Title: TG 17:1_18:1_18:1

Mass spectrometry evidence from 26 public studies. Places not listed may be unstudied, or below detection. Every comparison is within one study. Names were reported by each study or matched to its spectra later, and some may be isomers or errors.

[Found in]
blood plasma (Homo sapiens) [2 studies]
left ventricle (Homo sapiens) [2 studies]
ear skin (Mus musculus) [2 studies]
liver (Mus musculus) [2 studies]
right ventricle (Ovis aries) [2 studies]
Angus cells (Canis lupus familiaris) [1 study]
C2 cells (Canis lupus familiaris) [1 study]
CMT12 cells (Canis lupus familiaris) [1 study]
CMT27 cells (Canis lupus familiaris) [1 study]
D17 cells (Canis lupus familiaris) [1 study]
Moresco cells (Canis lupus familiaris) [1 study]
OSA8 cells (Canis lupus familiaris) [1 study]
Tyler1 cells (Canis lupus familiaris) [1 study]
skeletal muscle (Danio rerio) [1 study]
HEK293 cells (Homo sapiens) [1 study]
22Rv1 cells (Homo sapiens) [1 study]
bone (Homo sapiens) [1 study]
stool (Homo sapiens) [1 study]
superior frontal grey matter (Homo sapiens) [1 study]
superior frontal white matter (Homo sapiens) [1 study]
superior parietal grey matter (Homo sapiens) [1 study]
superior parietal white matter (Homo sapiens) [1 study]
A375 cells (Homo sapiens) [1 study]
HCT116 spheroids (Homo sapiens) [1 study]
HT-29 spheroids (Homo sapiens) [1 study]
MIA PaCa-2 cells (Homo sapiens) [1 study]
white adipose tissue (Homo sapiens) [1 study]
blood serum (Mus musculus) [1 study]
blood plasma (Mus musculus) [1 study]
liver tumor (Mus musculus) [1 study]
CD8+ T cells (Mus musculus) [1 study]
mPDAC1 cells (Mus musculus) [1 study]
pancreatic cancer cells (Mus musculus) [1 study]
perigonadal white adipose tissue (Mus musculus) [1 study]

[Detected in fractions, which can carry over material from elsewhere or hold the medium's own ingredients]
skeletal muscle, mitochondria (Mus musculus) [1 study]
blood plasma, lipoprotein fractions (Mus musculus) [1 study]

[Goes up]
cerulenin (IC50, 48 h) vs control, in human HCT 116 colorectal cancer spheroids: 1.5× (n=5)

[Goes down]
pansteatitis-affected vs healthy, in males, in plasma of wild male Mozambique tilapia: 1.9× (n=13)
high-fat diet vs chow diet, both with plain water, in serum of adult male C57BL/6 mice: 1.5× (n=11)
Spade vs wild type at 10 weeks, in ear skin of mice at 10 weeks of age: 3.9× (n=3)
lipid-depleted vs lipid-replete serum, in RPMI, in KrasG12D; Trp53-null mouse pancreatic ductal adenocarcinoma cells (mPDAC1) cultured in RPMI-1640: 2.4× (n=3)
lipid-depleted vs lipid-replete serum, in TIFM, in KrasG12D; Trp53-null mouse pancreatic ductal adenocarcinoma cells (mPDAC1) cultured in TIFM: 8.3× (n=3)
lipid-depleted vs lipid-replete serum, in TIFM + arginine, in KrasG12D; Trp53-null mouse pancreatic ductal adenocarcinoma cells (mPDAC1) cultured in TIFM supplemented with 1.149 mM arginine: 3.2× (n=3)